# Uncharacterized protein (M0WQY8) in Hordeum vulgare

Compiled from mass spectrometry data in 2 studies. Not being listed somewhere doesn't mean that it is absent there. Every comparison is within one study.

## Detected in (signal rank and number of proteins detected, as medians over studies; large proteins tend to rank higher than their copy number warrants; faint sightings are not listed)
* root tip  #27 of 3900 (1 study)
* shoot  #620 of 1800 (1 study)
* root  #1300 of 1900 (1 study)

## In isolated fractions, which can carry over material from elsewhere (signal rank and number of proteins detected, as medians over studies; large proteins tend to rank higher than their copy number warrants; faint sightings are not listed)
* root tip, chromosome-depleted fraction  #34 of 4200 (1 study)
* root tip, chromosomes  #92 of 3400 (1 study)

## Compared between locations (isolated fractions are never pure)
* Hordeum vulgare | shoot vs root, untreated | 2.5× higher (n=3)